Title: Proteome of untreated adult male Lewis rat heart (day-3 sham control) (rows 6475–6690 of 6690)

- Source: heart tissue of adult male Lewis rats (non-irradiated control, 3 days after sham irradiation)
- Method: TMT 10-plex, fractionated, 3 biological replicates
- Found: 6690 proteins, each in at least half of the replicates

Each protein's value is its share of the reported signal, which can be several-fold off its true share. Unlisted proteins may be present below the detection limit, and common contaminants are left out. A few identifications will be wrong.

{"rank": 6475, "gene": "Rfx1", "amount (ppm)": 2.2}
{"rank": 6476, "gene": "Slc30a6", "amount (ppm)": 2.2}
{"rank": 6477, "gene": "Leng1", "amount (ppm)": 2.2}
{"rank": 6478, "gene": "Slc5a7", "amount (ppm)": 2.2}
{"rank": 6479, "gene": "Tyk2", "amount (ppm)": 2.2}
{"rank": 6480, "gene": "Cpne6", "amount (ppm)": 2.2}
{"rank": 6481, "gene": "Chd1", "amount (ppm)": 2.1}
{"rank": 6482, "gene": "Pus7", "amount (ppm)": 2.1}
{"rank": 6483, "gene": "Asap1", "amount (ppm)": 2.1}
{"rank": 6484, "gene": "Lzts1", "amount (ppm)": 2.1}
{"rank": 6485, "gene": "Mpped2", "amount (ppm)": 2.1}
{"rank": 6486, "gene": "Pard6b", "amount (ppm)": 2.1}
{"rank": 6487, "gene": "Slco2b1", "amount (ppm)": 2.1}
{"rank": 6488, "gene": "Fbxo38", "amount (ppm)": 2.1}
{"rank": 6489, "gene": "Noa1", "amount (ppm)": 2.1}
{"rank": 6490, "gene": "Polr3d", "amount (ppm)": 2.1}
{"rank": 6491, "gene": "Stard3nl", "amount (ppm)": 2.1}
{"rank": 6492, "gene": "RGD1560065", "amount (ppm)": 2.1}
{"rank": 6493, "gene": "Gemin8", "amount (ppm)": 2.1}
{"rank": 6494, "gene": "Exd2", "amount (ppm)": 2.1}
{"rank": 6495, "gene": "Zfand2b", "amount (ppm)": 2.1}
{"rank": 6496, "gene": "Veph1", "amount (ppm)": 2.1}
{"rank": 6497, "gene": "Uprt", "amount (ppm)": 2.1}
{"rank": 6498, "gene": "Setd1a", "amount (ppm)": 2}
{"rank": 6499, "gene": "Sufu", "amount (ppm)": 2}
{"rank": 6500, "gene": "Tfcp2", "amount (ppm)": 2}
{"rank": 6501, "gene": "Rdh10", "amount (ppm)": 2}
{"rank": 6502, "gene": "Zbtb38", "amount (ppm)": 2}
{"rank": 6503, "gene": "Rgl3", "amount (ppm)": 2}
{"rank": 6504, "gene": "RGD1307947", "amount (ppm)": 2}
{"rank": 6505, "gene": "Tspan14", "amount (ppm)": 2}
{"rank": 6506, "gene": "RGD1304624", "amount (ppm)": 2}
{"rank": 6507, "gene": "Fntb", "amount (ppm)": 2}
{"rank": 6508, "gene": "Prr14", "amount (ppm)": 2}
{"rank": 6509, "gene": "B4galt7", "amount (ppm)": 2}
{"rank": 6510, "gene": "Dgkd", "amount (ppm)": 2}
{"rank": 6511, "gene": "Med15", "amount (ppm)": 2}
{"rank": 6512, "gene": "Igf1r", "amount (ppm)": 2}
{"rank": 6513, "gene": "Rap2a", "amount (ppm)": 2}
{"rank": 6514, "gene": "Mlkl", "amount (ppm)": 2}
{"rank": 6515, "gene": "Mterf3", "amount (ppm)": 2}
{"rank": 6516, "gene": "Frmd6", "amount (ppm)": 2}
{"rank": 6517, "gene": "Btd", "amount (ppm)": 2}
{"rank": 6518, "gene": "Gstt1", "amount (ppm)": 2}
{"rank": 6519, "gene": "Fam171a2", "amount (ppm)": 1.9}
{"rank": 6520, "gene": "Relb", "amount (ppm)": 1.9}
{"rank": 6521, "gene": "Kdm5a", "amount (ppm)": 1.9}
{"rank": 6522, "gene": "Coil", "amount (ppm)": 1.9}
{"rank": 6523, "gene": "Atxn3", "amount (ppm)": 1.9}
{"rank": 6524, "gene": "Fbxo11", "amount (ppm)": 1.9}
{"rank": 6525, "gene": "Cdk19", "amount (ppm)": 1.9}
{"rank": 6526, "gene": "Ttc13", "amount (ppm)": 1.9}
{"rank": 6527, "gene": "Msh2", "amount (ppm)": 1.9}
{"rank": 6528, "gene": "RGD1564804", "amount (ppm)": 1.9}
{"rank": 6529, "gene": "Ncf2", "amount (ppm)": 1.9}
{"rank": 6530, "gene": "Cwc22", "amount (ppm)": 1.9}
{"rank": 6531, "gene": "Mid1ip1", "amount (ppm)": 1.9}
{"rank": 6532, "gene": "Mau2", "amount (ppm)": 1.9}
{"rank": 6533, "gene": "Patj", "amount (ppm)": 1.9}
{"rank": 6534, "gene": "Dnm3", "amount (ppm)": 1.9}
{"rank": 6535, "gene": "Hapln1", "amount (ppm)": 1.9}
{"rank": 6536, "gene": "Tada1", "amount (ppm)": 1.9}
{"rank": 6537, "gene": "Rspry1", "amount (ppm)": 1.9}
{"rank": 6538, "gene": "Znf260", "amount (ppm)": 1.9}
{"rank": 6539, "gene": "B3galnt2", "amount (ppm)": 1.8}
{"rank": 6540, "gene": "Rngtt", "amount (ppm)": 1.8}
{"rank": 6541, "gene": "Cptp", "amount (ppm)": 1.8}
{"rank": 6542, "gene": "Stard3", "amount (ppm)": 1.8}
{"rank": 6543, "gene": "Irf2bp2", "amount (ppm)": 1.8}
{"rank": 6544, "gene": "Tspan15", "amount (ppm)": 1.8}
{"rank": 6545, "gene": "Mettl16", "amount (ppm)": 1.8}
{"rank": 6546, "gene": "Psmg3", "amount (ppm)": 1.8}
{"rank": 6547, "gene": "Slc18a2", "amount (ppm)": 1.8}
{"rank": 6548, "gene": "Wdr46", "amount (ppm)": 1.8}
{"rank": 6549, "gene": "Pja2", "amount (ppm)": 1.8}
{"rank": 6550, "gene": "Crispld2", "amount (ppm)": 1.7}
{"rank": 6551, "gene": "Prag1", "amount (ppm)": 1.7}
{"rank": 6552, "gene": "Katna1", "amount (ppm)": 1.7}
{"rank": 6553, "gene": "Ric8b", "amount (ppm)": 1.7}
{"rank": 6554, "gene": "Pms1", "amount (ppm)": 1.7}
{"rank": 6555, "gene": "Rnf146", "amount (ppm)": 1.7}
{"rank": 6556, "gene": "Senp8", "amount (ppm)": 1.7}
{"rank": 6557, "gene": "Hltf", "amount (ppm)": 1.7}
{"rank": 6558, "gene": "Smarcd1", "amount (ppm)": 1.7}
{"rank": 6559, "gene": "Pnisr", "amount (ppm)": 1.7}
{"rank": 6560, "gene": "Ing1", "amount (ppm)": 1.7}
{"rank": 6561, "gene": "Camkk2", "amount (ppm)": 1.7}
{"rank": 6562, "gene": "Rfc4", "amount (ppm)": 1.7}
{"rank": 6563, "gene": "Rab3ip", "amount (ppm)": 1.7}
{"rank": 6564, "gene": "Cdc123", "amount (ppm)": 1.6}
{"rank": 6565, "gene": "Prkcq", "amount (ppm)": 1.6}
{"rank": 6566, "gene": "A0A0G2K4D5", "amount (ppm)": 1.6}
{"rank": 6567, "gene": "Pld4", "amount (ppm)": 1.6}
{"rank": 6568, "gene": "Atg13", "amount (ppm)": 1.6}
{"rank": 6569, "gene": "Prcp", "amount (ppm)": 1.6}
{"rank": 6570, "gene": "Atg101", "amount (ppm)": 1.6}
{"rank": 6571, "gene": "Adck2", "amount (ppm)": 1.6}
{"rank": 6572, "gene": "Fam126b", "amount (ppm)": 1.6}
{"rank": 6573, "gene": "Arrdc1", "amount (ppm)": 1.6}
{"rank": 6574, "gene": "Kif3a", "amount (ppm)": 1.6}
{"rank": 6575, "gene": "Rpp25l", "amount (ppm)": 1.6}
{"rank": 6576, "gene": "Sirt1", "amount (ppm)": 1.6}
{"rank": 6577, "gene": "Nop10", "amount (ppm)": 1.6}
{"rank": 6578, "gene": "Cdkn2c", "amount (ppm)": 1.6}
{"rank": 6579, "gene": "Spp2", "amount (ppm)": 1.5}
{"rank": 6580, "gene": "Pld2", "amount (ppm)": 1.5}
{"rank": 6581, "gene": "Nanp", "amount (ppm)": 1.5}
{"rank": 6582, "gene": "Ccdc137", "amount (ppm)": 1.5}
{"rank": 6583, "gene": "Gramd1b", "amount (ppm)": 1.5}
{"rank": 6584, "gene": "Gas2l1", "amount (ppm)": 1.5}
{"rank": 6585, "gene": "Mtmr10", "amount (ppm)": 1.5}
{"rank": 6586, "gene": "Ppp4r3b", "amount (ppm)": 1.5}
{"rank": 6587, "gene": "Chpf", "amount (ppm)": 1.5}
{"rank": 6588, "gene": "Itgb2", "amount (ppm)": 1.5}
{"rank": 6589, "gene": "Fam208a", "amount (ppm)": 1.5}
{"rank": 6590, "gene": "Gne", "amount (ppm)": 1.4}
{"rank": 6591, "gene": "Plat", "amount (ppm)": 1.4}
{"rank": 6592, "gene": "Kank4", "amount (ppm)": 1.4}
{"rank": 6593, "gene": "Os9", "amount (ppm)": 1.4}
{"rank": 6594, "gene": "Prex1", "amount (ppm)": 1.4}
{"rank": 6595, "gene": "Tdp1", "amount (ppm)": 1.4}
{"rank": 6596, "gene": "Usp16", "amount (ppm)": 1.4}
{"rank": 6597, "gene": "Tor1b", "amount (ppm)": 1.4}
{"rank": 6598, "gene": "Tm2d2", "amount (ppm)": 1.4}
{"rank": 6599, "gene": "Stradb", "amount (ppm)": 1.4}
{"rank": 6600, "gene": "Ddx10", "amount (ppm)": 1.4}
{"rank": 6601, "gene": "Utp20", "amount (ppm)": 1.4}
{"rank": 6602, "gene": "Unc5b", "amount (ppm)": 1.4}
{"rank": 6603, "gene": "Lrrk2", "amount (ppm)": 1.4}
{"rank": 6604, "gene": "Kirrel1", "amount (ppm)": 1.4}
{"rank": 6605, "gene": "Nsd3", "amount (ppm)": 1.4}
{"rank": 6606, "gene": "Phc3", "amount (ppm)": 1.4}
{"rank": 6607, "gene": "C2cd5", "amount (ppm)": 1.4}
{"rank": 6608, "gene": "Phf10", "amount (ppm)": 1.4}
{"rank": 6609, "gene": "Zmat1", "amount (ppm)": 1.3}
{"rank": 6610, "gene": "Pwp2", "amount (ppm)": 1.3}
{"rank": 6611, "gene": "Abi2", "amount (ppm)": 1.3}
{"rank": 6612, "gene": "Leo1", "amount (ppm)": 1.3}
{"rank": 6613, "gene": "Ogfr", "amount (ppm)": 1.3}
{"rank": 6614, "gene": "Ppp1r16b", "amount (ppm)": 1.3}
{"rank": 6615, "gene": "Timp3", "amount (ppm)": 1.3}
{"rank": 6616, "gene": "Rpp30", "amount (ppm)": 1.3}
{"rank": 6617, "gene": "Abhd17b", "amount (ppm)": 1.3}
{"rank": 6618, "gene": "Abhd13", "amount (ppm)": 1.3}
{"rank": 6619, "gene": "Cdk18", "amount (ppm)": 1.2}
{"rank": 6620, "gene": "Sv2c", "amount (ppm)": 1.2}
{"rank": 6621, "gene": "Kcnd2", "amount (ppm)": 1.2}
{"rank": 6622, "gene": "Tnk2", "amount (ppm)": 1.2}
{"rank": 6623, "gene": "Nosip", "amount (ppm)": 1.2}
{"rank": 6624, "gene": "Rfc2", "amount (ppm)": 1.2}
{"rank": 6625, "gene": "Rnf139", "amount (ppm)": 1.2}
{"rank": 6626, "gene": "Tanc2", "amount (ppm)": 1.2}
{"rank": 6627, "gene": "Hcfc2", "amount (ppm)": 1.2}
{"rank": 6628, "gene": "Rb1", "amount (ppm)": 1.2}
{"rank": 6629, "gene": "Col28a1", "amount (ppm)": 1.1}
{"rank": 6630, "gene": "Gpatch11", "amount (ppm)": 1.1}
{"rank": 6631, "gene": "Emsy", "amount (ppm)": 1.1}
{"rank": 6632, "gene": "Ubp1", "amount (ppm)": 1.1}
{"rank": 6633, "gene": "Trpm7", "amount (ppm)": 1.1}
{"rank": 6634, "gene": "Naa80", "amount (ppm)": 1.1}
{"rank": 6635, "gene": "Ddx56", "amount (ppm)": 1.1}
{"rank": 6636, "gene": "Zfp106", "amount (ppm)": 1.1}
{"rank": 6637, "gene": "Fam92a", "amount (ppm)": 1.1}
{"rank": 6638, "gene": "Csgalnact2", "amount (ppm)": 1.1}
{"rank": 6639, "gene": "Pcdh12", "amount (ppm)": 1.1}
{"rank": 6640, "gene": "N4bp1", "amount (ppm)": 1.1}
{"rank": 6641, "gene": "Noc3l", "amount (ppm)": 1}
{"rank": 6642, "gene": "Wdr75", "amount (ppm)": 1}
{"rank": 6643, "gene": "Plekhb2", "amount (ppm)": 1}
{"rank": 6644, "gene": "Bcl7c", "amount (ppm)": 1}
{"rank": 6645, "gene": "Ttc28", "amount (ppm)": 1}
{"rank": 6646, "gene": "Arhgef40", "amount (ppm)": 0.97}
{"rank": 6647, "gene": "Galnt11", "amount (ppm)": 0.97}
{"rank": 6648, "gene": "Mdn1", "amount (ppm)": 0.96}
{"rank": 6649, "gene": "Rai1", "amount (ppm)": 0.95}
{"rank": 6650, "gene": "Rsbn1l", "amount (ppm)": 0.94}
{"rank": 6651, "gene": "Pdss1", "amount (ppm)": 0.93}
{"rank": 6652, "gene": "Acbd4", "amount (ppm)": 0.92}
{"rank": 6653, "gene": "Secisbp2", "amount (ppm)": 0.92}
{"rank": 6654, "gene": "Ifnar2", "amount (ppm)": 0.92}
{"rank": 6655, "gene": "Clock", "amount (ppm)": 0.91}
{"rank": 6656, "gene": "Kifc3", "amount (ppm)": 0.9}
{"rank": 6657, "gene": "Xpc", "amount (ppm)": 0.88}
{"rank": 6658, "gene": "Sept10", "amount (ppm)": 0.87}
{"rank": 6659, "gene": "Klhl23", "amount (ppm)": 0.87}
{"rank": 6660, "gene": "Dusp11", "amount (ppm)": 0.86}
{"rank": 6661, "gene": "Naaa", "amount (ppm)": 0.83}
{"rank": 6662, "gene": "Lztr1", "amount (ppm)": 0.81}
{"rank": 6663, "gene": "Axin1", "amount (ppm)": 0.81}
{"rank": 6664, "gene": "Chn1", "amount (ppm)": 0.8}
{"rank": 6665, "gene": "Phactr4", "amount (ppm)": 0.79}
{"rank": 6666, "gene": "Igsf1", "amount (ppm)": 0.79}
{"rank": 6667, "gene": "Aadat", "amount (ppm)": 0.78}
{"rank": 6668, "gene": "Ttyh2", "amount (ppm)": 0.77}
{"rank": 6669, "gene": "Plxdc1", "amount (ppm)": 0.72}
{"rank": 6670, "gene": "Maco1", "amount (ppm)": 0.68}
{"rank": 6671, "gene": "Dus3l", "amount (ppm)": 0.64}
{"rank": 6672, "gene": "Nr2f2", "amount (ppm)": 0.63}
{"rank": 6673, "gene": "Shroom2", "amount (ppm)": 0.59}
{"rank": 6674, "gene": "Casc3", "amount (ppm)": 0.56}
{"rank": 6675, "gene": "Nprl3", "amount (ppm)": 0.56}
{"rank": 6676, "gene": "Sting1", "amount (ppm)": 0.56}
{"rank": 6677, "gene": "Pmm1", "amount (ppm)": 0.54}
{"rank": 6678, "gene": "Mrm2", "amount (ppm)": 0.54}
{"rank": 6679, "gene": "Cblb", "amount (ppm)": 0.52}
{"rank": 6680, "gene": "Etnppl", "amount (ppm)": 0.5}
{"rank": 6681, "gene": "Azi2", "amount (ppm)": 0.5}
{"rank": 6682, "gene": "Q5M888", "amount (ppm)": 0.5}
{"rank": 6683, "gene": "Adprm", "amount (ppm)": 0.49}
{"rank": 6684, "gene": "Heatr5b", "amount (ppm)": 0.47}
{"rank": 6685, "gene": "Tpbg", "amount (ppm)": 0.46}
{"rank": 6686, "gene": "Rcor2", "amount (ppm)": 0.44}
{"rank": 6687, "gene": "Ints10", "amount (ppm)": 0.4}
{"rank": 6688, "gene": "Cib1", "amount (ppm)": 0.39}
{"rank": 6689, "gene": "Cxcl12", "amount (ppm)": 0.33}
{"rank": 6690, "gene": "Cyp4f1", "amount (ppm)": 0.31}